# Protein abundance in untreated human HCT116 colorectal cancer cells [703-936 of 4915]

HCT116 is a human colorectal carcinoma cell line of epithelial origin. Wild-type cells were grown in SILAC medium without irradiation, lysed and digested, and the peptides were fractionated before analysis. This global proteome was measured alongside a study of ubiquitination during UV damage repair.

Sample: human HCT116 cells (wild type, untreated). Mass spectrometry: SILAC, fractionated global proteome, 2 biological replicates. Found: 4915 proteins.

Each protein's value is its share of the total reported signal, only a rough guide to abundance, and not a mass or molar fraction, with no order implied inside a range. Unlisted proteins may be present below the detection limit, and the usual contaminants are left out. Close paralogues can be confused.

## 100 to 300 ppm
{"symbol": "ABCF2", "protein id": "Q9UG63", "name": "ATP-binding cassette sub-family F member 2"}
{"symbol": "ACACA", "protein id": "Q13085", "name": "Acetyl-CoA carboxylase 1"}
{"symbol": "ACIN1", "protein id": "Q9UKV3", "name": "Apoptotic chromatin condensation inducer in the nucleus"}
{"symbol": "ACO2", "protein id": "Q99798", "name": "Aconitate hydratase, mitochondrial"}
{"symbol": "ACSL4", "protein id": "O60488", "name": "Long-chain-fatty-acid--CoA ligase 4"}
{"symbol": "ACTR1A", "protein id": "P61163", "name": "Alpha-centractin"}
{"symbol": "AGPS", "protein id": "O00116", "name": "Alkyldihydroxyacetonephosphate synthase, peroxisomal"}
{"symbol": "AK2", "protein id": "P54819", "name": "Adenylate kinase 2, mitochondrial"}
{"symbol": "ALDOC", "protein id": "P09972", "name": "Fructose-bisphosphate aldolase C"}
{"symbol": "ANP32B", "protein id": "Q92688", "name": "Acidic leucine-rich nuclear phosphoprotein 32 family member B"}
{"symbol": "ANXA11", "protein id": "P50995", "name": "Annexin A11"}
{"symbol": "ANXA7", "protein id": "P20073", "name": "Annexin A7"}
{"symbol": "AP2A1", "protein id": "O95782", "name": "AP-2 complex subunit alpha-1"}
{"symbol": "APRT", "protein id": "P07741", "name": "Adenine phosphoribosyltransferase"}
{"symbol": "ARF4", "protein id": "P18085", "name": "ADP-ribosylation factor 4"}
{"symbol": "ASPH", "protein id": "Q12797", "name": "Aspartyl/asparaginyl beta-hydroxylase"}
{"symbol": "ATP1B3", "protein id": "P54709", "name": "Sodium/potassium-transporting ATPase subunit beta-3"}
{"symbol": "ATP5PB", "protein id": "P24539", "name": "ATP synthase peripheral stalk subunit b, mitochondrial"}
{"symbol": "ATP5PF", "protein id": "P18859", "name": "ATP synthase peripheral stalk subunit F6, mitochondrial"}
{"symbol": "ATP5PO", "protein id": "P48047", "name": "ATP synthase peripheral stalk subunit OSCP, mitochondrial"}
{"symbol": "BLVRB", "protein id": "P30043", "name": "Flavin reductase (NADPH)"}
{"symbol": "BMS1", "protein id": "Q14692", "name": "Ribosome biogenesis protein BMS1 homolog"}
{"symbol": "CAST", "protein id": "P20810", "name": "Calpastatin"}
{"symbol": "CAV1", "protein id": "Q03135", "name": "Caveolin-1"}
{"symbol": "CCDC124", "protein id": "Q96CT7", "name": "Coiled-coil domain-containing protein 124"}
{"symbol": "CHERP", "protein id": "Q8IWX8", "name": "Calcium homeostasis endoplasmic reticulum protein"}
{"symbol": "CKAP4", "protein id": "Q07065", "name": "Cytoskeleton-associated protein 4"}
{"symbol": "CKMT1A", "protein id": "P12532", "name": "Creatine kinase U-type, mitochondrial"}
{"symbol": "CLIC4", "protein id": "Q9Y696", "name": "Chloride intracellular channel protein 4"}
{"symbol": "CLTA", "protein id": "P09496", "name": "Clathrin light chain A"}
{"symbol": "CMPK1", "protein id": "P30085", "name": "UMP-CMP kinase"}
{"symbol": "CNN2", "protein id": "Q99439", "name": "Calponin-2"}
{"symbol": "CNN3", "protein id": "Q15417", "name": "Calponin-3"}
{"symbol": "COPB2", "protein id": "P35606", "name": "Coatomer subunit beta'"}
{"symbol": "CORO1C", "protein id": "Q9ULV4", "name": "Coronin-1C"}
{"symbol": "COX4I1", "protein id": "P13073", "name": "Cytochrome c oxidase subunit 4 isoform 1, mitochondrial"}
{"symbol": "CPSF6", "protein id": "Q16630", "name": "Cleavage and polyadenylation specificity factor subunit 6"}
{"symbol": "CSNK2B", "protein id": "P67870", "name": "Casein kinase II subunit beta"}
{"symbol": "CTNNB1", "protein id": "P35222", "name": "Catenin beta-1"}
{"symbol": "CTPS1", "protein id": "P17812", "name": "CTP synthase 1"}
{"symbol": "CTTN", "protein id": "Q14247", "name": "Src substrate cortactin"}
{"symbol": "CUL1", "protein id": "Q13616", "name": "Cullin-1"}
{"symbol": "CYCS", "protein id": "P99999", "name": "Cytochrome c"}
{"symbol": "CYRIB", "protein id": "Q9NUQ9", "name": "CYFIP-related Rac1 interactor B"}
{"symbol": "DCTN2", "protein id": "Q13561", "name": "Dynactin subunit 2"}
{"symbol": "DCXR", "protein id": "Q7Z4W1", "name": "L-xylulose reductase"}
{"symbol": "DDT/DDTL", "protein id": "P30046", "name": "D-dopachrome decarboxylase"}
{"symbol": "DDX56", "protein id": "Q9NY93", "name": "Probable ATP-dependent RNA helicase DDX56"}
{"symbol": "DLD", "protein id": "P09622", "name": "Dihydrolipoyl dehydrogenase, mitochondrial"}
{"symbol": "DNAJA2", "protein id": "O60884", "name": "DnaJ homolog subfamily A member 2"}
{"symbol": "DNAJB11", "protein id": "Q9UBS4", "name": "DnaJ homolog subfamily B member 11"}
{"symbol": "DNM2", "protein id": "P50570", "name": "Dynamin-2"}
{"symbol": "DNPEP", "protein id": "Q9ULA0", "name": "Aspartyl aminopeptidase"}
{"symbol": "DPP3", "protein id": "Q9NY33", "name": "Dipeptidyl peptidase 3"}
{"symbol": "DRG1", "protein id": "Q9Y295", "name": "Developmentally-regulated GTP-binding protein 1"}
{"symbol": "DYNLL1", "protein id": "P63167", "name": "Dynein light chain 1, cytoplasmic"}
{"symbol": "ECHDC1", "protein id": "Q9NTX5", "name": "Ethylmalonyl-CoA decarboxylase"}
{"symbol": "EHD1", "protein id": "Q9H4M9", "name": "EH domain-containing protein 1"}
{"symbol": "EHD4", "protein id": "Q9H223", "name": "EH domain-containing protein 4"}
{"symbol": "EIF2A", "protein id": "Q9BY44", "name": "Eukaryotic translation initiation factor 2A"}
{"symbol": "EIF3K", "protein id": "Q9UBQ5", "name": "Eukaryotic translation initiation factor 3 subunit K"}
{"symbol": "EIF5", "protein id": "P55010", "name": "Eukaryotic translation initiation factor 5"}
{"symbol": "EMD", "protein id": "P50402", "name": "Emerin"}
{"symbol": "ERO1A", "protein id": "Q96HE7", "name": "ERO1-like protein alpha"}
{"symbol": "ERP29", "protein id": "P30040", "name": "Endoplasmic reticulum resident protein 29"}
{"symbol": "ETF1", "protein id": "P62495", "name": "Eukaryotic peptide chain release factor subunit 1"}
{"symbol": "EWSR1", "protein id": "Q01844", "name": "RNA-binding protein EWS"}
{"symbol": "EXOSC10", "protein id": "Q01780", "name": "Exosome complex component 10"}
{"symbol": "FH", "protein id": "P07954", "name": "Fumarate hydratase, mitochondrial"}
{"symbol": "FUBP3", "protein id": "Q96I24", "name": "Far upstream element-binding protein 3"}
{"symbol": "G3BP2", "protein id": "Q9UN86", "name": "Ras GTPase-activating protein-binding protein 2"}
{"symbol": "GET3", "protein id": "O43681", "name": "ATPase GET3"}
{"symbol": "GLOD4", "protein id": "Q9HC38", "name": "Glyoxalase domain-containing protein 4"}
{"symbol": "GMPS", "protein id": "P49915", "name": "GMP synthase [glutamine-hydrolyzing]"}
{"symbol": "GNB1", "protein id": "P62873", "name": "Guanine nucleotide-binding protein G(I)/G(S)/G(T) subunit beta-1"}
{"symbol": "GPD2", "protein id": "P43304", "name": "Glycerol-3-phosphate dehydrogenase, mitochondrial"}
{"symbol": "GRB2", "protein id": "P62993", "name": "Growth factor receptor-bound protein 2"}
{"symbol": "GSPT1", "protein id": "P15170", "name": "Eukaryotic peptide chain release factor GTP-binding subunit ERF3A"}
{"symbol": "GTF2F1", "protein id": "P35269", "name": "General transcription factor IIF subunit 1"}
{"symbol": "GTF2I", "protein id": "P78347", "name": "General transcription factor II-I"}
{"symbol": "H0YC42", "protein id": "H0YC42", "name": "Tumor protein D52"}
{"symbol": "H1-2", "protein id": "P16403", "name": "Histone H1.2"}
{"symbol": "H2AX", "protein id": "P16104", "name": "Histone H2AX"}
{"symbol": "H2BC9/H2BC18", "protein id": "Q93079", "name": "Histone H2B type 1-H"}
{"symbol": "HADHB", "protein id": "P55084", "name": "Trifunctional enzyme subunit beta, mitochondrial"}
{"symbol": "HDAC1", "protein id": "Q13547", "name": "Histone deacetylase 1"}
{"symbol": "HDAC2", "protein id": "Q92769", "name": "Histone deacetylase 2"}
{"symbol": "HECTD1", "protein id": "Q9ULT8", "name": "E3 ubiquitin-protein ligase HECTD1"}
{"symbol": "HEXIM1", "protein id": "O94992", "name": "Protein HEXIM1"}
{"symbol": "HMGB3", "protein id": "O15347", "name": "High mobility group protein B3"}
{"symbol": "HNRNPUL1", "protein id": "Q9BUJ2", "name": "Heterogeneous nuclear ribonucleoprotein U-like protein 1"}
{"symbol": "HNRNPUL2", "protein id": "Q1KMD3", "name": "Heterogeneous nuclear ribonucleoprotein U-like protein 2"}
{"symbol": "HP1BP3", "protein id": "Q5SSJ5", "name": "Heterochromatin protein 1-binding protein 3"}
{"symbol": "HPRT1", "protein id": "P00492", "name": "Hypoxanthine-guanine phosphoribosyltransferase"}
{"symbol": "HSD17B10", "protein id": "Q99714", "name": "3-hydroxyacyl-CoA dehydrogenase type-2"}
{"symbol": "HSPA4L", "protein id": "O95757", "name": "Heat shock 70 kDa protein 4L"}
{"symbol": "IARS2", "protein id": "Q9NSE4", "name": "Isoleucine--tRNA ligase, mitochondrial"}
{"symbol": "IDE", "protein id": "P14735", "name": "Insulin-degrading enzyme"}
{"symbol": "IDH1", "protein id": "O75874", "name": "Isocitrate dehydrogenase [NADP] cytoplasmic"}
{"symbol": "IDI1", "protein id": "Q13907", "name": "Isopentenyl-diphosphate Delta-isomerase 1"}
{"symbol": "IGF2BP2", "protein id": "Q9Y6M1", "name": "Insulin-like growth factor 2 mRNA-binding protein 2"}
{"symbol": "IGF2BP3", "protein id": "O00425", "name": "Insulin-like growth factor 2 mRNA-binding protein 3"}
{"symbol": "IK", "protein id": "Q13123", "name": "Protein Red"}
{"symbol": "IPO4", "protein id": "Q8TEX9", "name": "Importin-4"}
{"symbol": "KRR1", "protein id": "Q13601", "name": "KRR1 small subunit processome component homolog"}
{"symbol": "KTN1", "protein id": "Q86UP2", "name": "Kinectin"}
{"symbol": "LRRC47", "protein id": "Q8N1G4", "name": "Leucine-rich repeat-containing protein 47"}
{"symbol": "LRRFIP1", "protein id": "Q32MZ4", "name": "Leucine-rich repeat flightless-interacting protein 1"}
{"symbol": "LYAR", "protein id": "Q9NX58", "name": "Cell growth-regulating nucleolar protein"}
{"symbol": "MAGEB2", "protein id": "O15479", "name": "Melanoma-associated antigen B2"}
{"symbol": "MANF", "protein id": "P55145", "name": "Mesencephalic astrocyte-derived neurotrophic factor"}
{"symbol": "MAPK1", "protein id": "P28482", "name": "Mitogen-activated protein kinase 1"}
{"symbol": "MCMBP", "protein id": "Q9BTE3", "name": "Mini-chromosome maintenance complex-binding protein"}
{"symbol": "ME2", "protein id": "P23368", "name": "NAD-dependent malic enzyme, mitochondrial"}
{"symbol": "METAP1", "protein id": "P53582", "name": "Methionine aminopeptidase 1"}
{"symbol": "MISP", "protein id": "Q8IVT2", "name": "Mitotic interactor and substrate of PLK1"}
{"symbol": "MTPN", "protein id": "P58546", "name": "Myotrophin"}
{"symbol": "MYO1C", "protein id": "O00159", "name": "Unconventional myosin-Ic"}
{"symbol": "MYO6", "protein id": "Q9UM54", "name": "Unconventional myosin-VI"}
{"symbol": "NAA10", "protein id": "P41227", "name": "N-alpha-acetyltransferase 10"}
{"symbol": "NAP1L4", "protein id": "Q99733", "name": "Nucleosome assembly protein 1-like 4"}
{"symbol": "NIFK", "protein id": "Q9BYG3", "name": "MKI67 FHA domain-interacting nucleolar phosphoprotein"}
{"symbol": "NMT1", "protein id": "P30419", "name": "Glycylpeptide N-tetradecanoyltransferase 1"}
{"symbol": "NOC3L", "protein id": "Q8WTT2", "name": "Nucleolar complex protein 3 homolog"}
{"symbol": "NSF", "protein id": "P46459", "name": "Vesicle-fusing ATPase"}
{"symbol": "NSFL1C", "protein id": "Q9UNZ2", "name": "NSFL1 cofactor p47"}
{"symbol": "NUDT5", "protein id": "Q9UKK9", "name": "ADP-sugar pyrophosphatase"}
{"symbol": "NUP133", "protein id": "Q8WUM0", "name": "Nuclear pore complex protein Nup133"}
{"symbol": "NUP155", "protein id": "O75694", "name": "Nuclear pore complex protein Nup155"}
{"symbol": "NUP98", "protein id": "P52948", "name": "Nuclear pore complex protein Nup98-Nup96"}
{"symbol": "PDHB", "protein id": "P11177", "name": "Pyruvate dehydrogenase E1 component subunit beta, mitochondrial"}
{"symbol": "PDLIM5", "protein id": "Q96HC4", "name": "PDZ and LIM domain protein 5"}
{"symbol": "PDP1", "protein id": "Q9P0J1", "name": "[Pyruvate dehydrogenase [acetyl-transferring]]-phosphatase 1, mitochondrial"}
{"symbol": "PDS5A", "protein id": "Q29RF7", "name": "Sister chromatid cohesion protein PDS5 homolog A"}
{"symbol": "PES1", "protein id": "O00541", "name": "Pescadillo homolog"}
{"symbol": "PFDN2", "protein id": "Q9UHV9", "name": "Prefoldin subunit 2"}
{"symbol": "PFKM", "protein id": "P08237", "name": "ATP-dependent 6-phosphofructokinase, muscle type"}
{"symbol": "PGAM5", "protein id": "Q96HS1", "name": "Serine/threonine-protein phosphatase PGAM5, mitochondrial"}
{"symbol": "PGM1", "protein id": "P36871", "name": "Phosphoglucomutase-1"}
{"symbol": "PNN", "protein id": "Q9H307", "name": "Pinin"}
{"symbol": "POLR2B", "protein id": "P30876", "name": "DNA-directed RNA polymerase II subunit RPB2"}
{"symbol": "POLR2H", "protein id": "P52434", "name": "DNA-directed RNA polymerases I, II, and III subunit RPABC3"}
{"symbol": "PRDX4", "protein id": "Q13162", "name": "Peroxiredoxin-4"}
{"symbol": "PRDX5", "protein id": "P30044", "name": "Peroxiredoxin-5, mitochondrial"}
{"symbol": "PREP", "protein id": "P48147", "name": "Prolyl endopeptidase"}
{"symbol": "PRPF40A", "protein id": "O75400", "name": "Pre-mRNA-processing factor 40 homolog A"}
{"symbol": "PRPF6", "protein id": "O94906", "name": "Pre-mRNA-processing factor 6"}
{"symbol": "PRRC2C", "protein id": "Q9Y520", "name": "Protein PRRC2C"}
{"symbol": "PSMA2", "protein id": "P25787", "name": "Proteasome subunit alpha type-2"}
{"symbol": "PSMA4", "protein id": "P25789", "name": "Proteasome subunit alpha type-4"}
{"symbol": "PSMB3", "protein id": "P49720", "name": "Proteasome subunit beta type-3"}
{"symbol": "PSMB7", "protein id": "Q99436", "name": "Proteasome subunit beta type-7"}
{"symbol": "PSMD14", "protein id": "O00487", "name": "26S proteasome non-ATPase regulatory subunit 14"}
{"symbol": "PSMD4", "protein id": "P55036", "name": "26S proteasome non-ATPase regulatory subunit 4"}
{"symbol": "PSMD5", "protein id": "Q16401", "name": "26S proteasome non-ATPase regulatory subunit 5"}
{"symbol": "PSMD7", "protein id": "P51665", "name": "26S proteasome non-ATPase regulatory subunit 7"}
{"symbol": "PSPC1", "protein id": "Q8WXF1", "name": "Paraspeckle component 1"}
{"symbol": "PSPH", "protein id": "P78330", "name": "Phosphoserine phosphatase"}
{"symbol": "PXN", "protein id": "P49023", "name": "Paxillin"}
{"symbol": "PYGB", "protein id": "P11216", "name": "Glycogen phosphorylase, brain form"}
{"symbol": "RAB11B", "protein id": "Q15907", "name": "Ras-related protein Rab-11B"}
{"symbol": "RAB14", "protein id": "P61106", "name": "Ras-related protein Rab-14"}
{"symbol": "RBBP7", "protein id": "Q16576", "name": "Histone-binding protein RBBP7"}
{"symbol": "RBM25", "protein id": "P49756", "name": "RNA-binding protein 25"}
{"symbol": "RBM39", "protein id": "Q14498", "name": "RNA-binding protein 39"}
{"symbol": "RBM8A", "protein id": "Q9Y5S9", "name": "RNA-binding protein 8A"}
{"symbol": "RCN1", "protein id": "Q15293", "name": "Reticulocalbin-1"}
{"symbol": "RDX", "protein id": "P35241", "name": "Radixin"}
{"symbol": "RFC4", "protein id": "P35249", "name": "Replication factor C subunit 4"}
{"symbol": "RPL22L1", "protein id": "Q6P5R6", "name": "Ribosomal protein eL22-like"}
{"symbol": "RPL34", "protein id": "P49207", "name": "Large ribosomal subunit protein eL34"}
{"symbol": "RPL38", "protein id": "P63173", "name": "Large ribosomal subunit protein eL38"}
{"symbol": "RPS23", "protein id": "P62266", "name": "Small ribosomal subunit protein uS12"}
{"symbol": "RPS24", "protein id": "P62847", "name": "Small ribosomal subunit protein eS24"}
{"symbol": "RRP1B", "protein id": "Q14684", "name": "Ribosomal RNA processing protein 1 homolog B"}
{"symbol": "RRS1", "protein id": "Q15050", "name": "Ribosome biogenesis regulatory protein homolog"}
{"symbol": "RTCB", "protein id": "Q9Y3I0", "name": "RNA-splicing ligase RtcB homolog"}
{"symbol": "RTRAF", "protein id": "Q9Y224", "name": "RNA transcription, translation and transport factor protein"}
{"symbol": "S100A4", "protein id": "P26447", "name": "Protein S100-A4"}
{"symbol": "S100A6", "protein id": "P06703", "name": "Protein S100-A6"}
{"symbol": "SAE1", "protein id": "Q9UBE0", "name": "SUMO-activating enzyme subunit 1"}
{"symbol": "SARS1", "protein id": "P49591", "name": "Serine--tRNA ligase, cytoplasmic"}
{"symbol": "SART1", "protein id": "O43290", "name": "U4/U6.U5 tri-snRNP-associated protein 1"}
{"symbol": "SART3", "protein id": "Q15020", "name": "Spliceosome associated factor 3, U4/U6 recycling protein"}
{"symbol": "SCD", "protein id": "O00767", "name": "Stearoyl-CoA desaturase"}
{"symbol": "SEC23B", "protein id": "Q15437", "name": "Protein transport protein Sec23B"}
{"symbol": "SEC23IP", "protein id": "Q9Y6Y8", "name": "SEC23-interacting protein"}
{"symbol": "SEPTIN7", "protein id": "Q16181", "name": "Septin-7"}
{"symbol": "SERPINB5", "protein id": "P36952", "name": "Serpin B5"}
{"symbol": "SFXN1", "protein id": "Q9H9B4", "name": "Sideroflexin-1"}
{"symbol": "SLC1A5", "protein id": "Q15758", "name": "Neutral amino acid transporter B(0)"}
{"symbol": "SMARCC1", "protein id": "Q92922", "name": "SWI/SNF complex subunit SMARCC1"}
{"symbol": "SNRNP40", "protein id": "Q96DI7", "name": "U5 small nuclear ribonucleoprotein 40 kDa protein"}
{"symbol": "SNRPA", "protein id": "P09012", "name": "U1 small nuclear ribonucleoprotein A"}
{"symbol": "SNRPA1", "protein id": "P09661", "name": "U2 small nuclear ribonucleoprotein A'"}
{"symbol": "SNRPD3", "protein id": "P62318", "name": "Small nuclear ribonucleoprotein Sm D3"}
{"symbol": "SQSTM1", "protein id": "Q13501", "name": "Sequestosome-1"}
{"symbol": "SRM", "protein id": "P19623", "name": "Spermidine synthase"}
{"symbol": "SRP54", "protein id": "P61011", "name": "Signal recognition particle subunit SRP54"}
{"symbol": "SRP68", "protein id": "Q9UHB9", "name": "Signal recognition particle subunit SRP68"}
{"symbol": "SRRM1", "protein id": "Q8IYB3", "name": "Serine/arginine repetitive matrix protein 1"}
{"symbol": "SRSF9", "protein id": "Q13242", "name": "Serine/arginine-rich splicing factor 9"}
{"symbol": "STAU1", "protein id": "O95793", "name": "Double-stranded RNA-binding protein Staufen homolog 1"}
{"symbol": "SUPT5H", "protein id": "O00267", "name": "Transcription elongation factor SPT5"}
{"symbol": "TAF15", "protein id": "Q92804", "name": "TATA-binding protein-associated factor 2N"}
{"symbol": "TAGLN2", "protein id": "P37802", "name": "Transgelin-2"}
{"symbol": "TBL3", "protein id": "Q12788", "name": "Transducin beta-like protein 3"}
{"symbol": "TMOD3", "protein id": "Q9NYL9", "name": "Tropomodulin-3"}
{"symbol": "TOMM34", "protein id": "Q15785", "name": "Mitochondrial import receptor subunit TOM34"}
{"symbol": "TRMT10C", "protein id": "Q7L0Y3", "name": "tRNA methyltransferase 10 homolog C"}
{"symbol": "TSN", "protein id": "Q15631", "name": "Translin"}
{"symbol": "TSR1", "protein id": "Q2NL82", "name": "Pre-rRNA-processing protein TSR1 homolog"}
{"symbol": "TUBB6", "protein id": "Q9BUF5", "name": "Tubulin beta-6 chain"}
{"symbol": "TUBG1/TUBG2", "protein id": "P23258", "name": "Tubulin gamma-1 chain"}
{"symbol": "U2SURP", "protein id": "O15042", "name": "U2 snRNP-associated SURP motif-containing protein"}
{"symbol": "UBA2", "protein id": "Q9UBT2", "name": "SUMO-activating enzyme subunit 2"}
{"symbol": "UBA6", "protein id": "A0AVT1", "name": "Ubiquitin-like modifier-activating enzyme 6"}
{"symbol": "UBE2K", "protein id": "P61086", "name": "Ubiquitin-conjugating enzyme E2 K"}
{"symbol": "UBE2M", "protein id": "P61081", "name": "NEDD8-conjugating enzyme Ubc12"}
{"symbol": "UBE2O", "protein id": "Q9C0C9", "name": "(E3-independent) E2 ubiquitin-conjugating enzyme"}
{"symbol": "UBE2V1", "protein id": "Q13404", "name": "Ubiquitin-conjugating enzyme E2 variant 1"}
{"symbol": "UBTF", "protein id": "P17480", "name": "Nucleolar transcription factor 1"}
{"symbol": "UBXN1", "protein id": "Q04323", "name": "UBX domain-containing protein 1"}
{"symbol": "UGDH", "protein id": "O60701", "name": "UDP-glucose 6-dehydrogenase"}
{"symbol": "UHRF1", "protein id": "Q96T88", "name": "E3 ubiquitin-protein ligase UHRF1"}
{"symbol": "UMPS", "protein id": "P11172", "name": "Uridine 5'-monophosphate synthase"}
{"symbol": "UQCRC2", "protein id": "P22695", "name": "Cytochrome b-c1 complex subunit 2, mitochondrial"}
{"symbol": "UQCRH", "protein id": "P07919", "name": "Cytochrome b-c1 complex subunit 6, mitochondrial"}
{"symbol": "USP10", "protein id": "Q14694", "name": "Ubiquitin carboxyl-terminal hydrolase 10"}
{"symbol": "VASP", "protein id": "P50552", "name": "Vasodilator-stimulated phosphoprotein"}
{"symbol": "VPS35", "protein id": "Q96QK1", "name": "Vacuolar protein sorting-associated protein 35"}
{"symbol": "WDR12", "protein id": "Q9GZL7", "name": "Ribosome biogenesis protein WDR12"}
{"symbol": "XPNPEP1", "protein id": "Q9NQW7", "name": "Xaa-Pro aminopeptidase 1"}
{"symbol": "XPO5", "protein id": "Q9HAV4", "name": "Exportin-5"}